syx-4 Putative syntaxin-4, Caenorhabditis elegans [P91409]

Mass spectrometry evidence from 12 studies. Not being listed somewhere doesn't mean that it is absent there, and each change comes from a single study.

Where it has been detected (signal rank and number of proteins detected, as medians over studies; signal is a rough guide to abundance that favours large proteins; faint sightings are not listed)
- gonad  no. 1300 of 2700 (1 study)
- whole organism  no. 2400 of 5200 (2 studies)
- whole animal  no. 3000 of 5500 (2 studies, 2500 to 3500)
- whole body  no. 3000 of 5200 (5 studies, 2800 to 3300)
- young adult  no. 3600 of 5400 (1 study)
- L4 larva  no. 4000 of 6000 (1 study)

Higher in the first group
- single whole adult Caenorhabditis elegans worms | adult day 10 vs adult day 5 | 1.9× (n=10)
- 1-day-old adult Caenorhabditis elegans wild-type worms | cisplatin (300 ug/ml, 6 h) vs untreated | 1.6× (n=4)

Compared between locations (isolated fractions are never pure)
- Caenorhabditis elegans | gonad vs intestine, tissue pooled from five worms | quantified only in gonad, 5 worms (n=4)